# Mus musculus Immunoglobulin kappa chain variable 8-30 (Igkv8-30)

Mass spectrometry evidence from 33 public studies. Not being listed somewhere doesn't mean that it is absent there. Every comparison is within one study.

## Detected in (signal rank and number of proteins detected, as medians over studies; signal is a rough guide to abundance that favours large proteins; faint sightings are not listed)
efferent mesenteric lymph	#76 of 350 (1 study)
bloodstream-form parasites (Trypanosoma brucei brucei with Mus musculus)	#380 of 5300 (1 study)
afferent mesenteric lymph	#96 of 330 (1 study)
peritoneal fluid	#82 of 160 (1 study)
blood plasma	#250 of 850 (3 studies, 150 to 280)
blood serum	#260 of 660 (2 studies, 170 to 340)
blood plasma (Mus musculus with Candida albicans)	#210 of 300 (1 study)
hepatocellular carcinoma tumor	#600 of 1100 (1 study)
synovial fluid	#980 of 2000 (1 study)
splenic red pulp macrophages	#1900 of 6400 (1 study)
muscle	#1900 of 3500 (1 study)
colon	#1900 of 3400 (3 studies, 1700 to 1900)
cardiomyocytes	#2600 of 5500 (1 study)
heart	#2800 of 5500 (5 studies, 1700 to 4900)
liver	#3100 of 5700 (6 studies, 1000 to 4000)
lineage-negative bone marrow cells	#2700 of 4000 (1 study)
kidney	#4200 of 7900 (3 studies, 280 to 4600)
spleen	#4600 of 7900 (2 studies, 4500 to 4600)
thoracic aorta	#4700 of 7900 (1 study)
intestinal epithelial cells	#4900 of 7300 (1 study)

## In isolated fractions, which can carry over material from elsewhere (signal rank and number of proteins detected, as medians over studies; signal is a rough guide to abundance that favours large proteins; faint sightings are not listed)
blood plasma, extracellular vesicles	#410 of 1500 (1 study)

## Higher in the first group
12 days after Trypanosoma brucei brucei infection vs before infection, in control Black mice, in blood plasma of C57BL/6 (Black) mice: 3x (n=3)
12 days after Trypanosoma brucei brucei infection vs before infection, in haptoglobin-knockout mice, in blood plasma of haptoglobin-knockout mice: 9.2x (n=3)
CDAHFD vs regular chow, in liver of mice: 1.8x (n=6)
partial hepatectomy vs control, in liver of mice: 1.6x (n=7)
4 weeks vs 1 week of age, in spleen of C57BL/6J mice: 2.3x (n=10)

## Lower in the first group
high-fat diet vs chow diet, both without exercise, in blood plasma of male C57BL/6J mice: 1.5x (n=11)
4 weeks vs 1 week of age, in kidney of C57BL/6J mice: 2x (n=10)
CGI-58 ASO vs control ASO, both on CDAHFD, in liver of mice fed a choline-deficient, L-amino acid-defined, high-fat diet: 2.4x (n=6)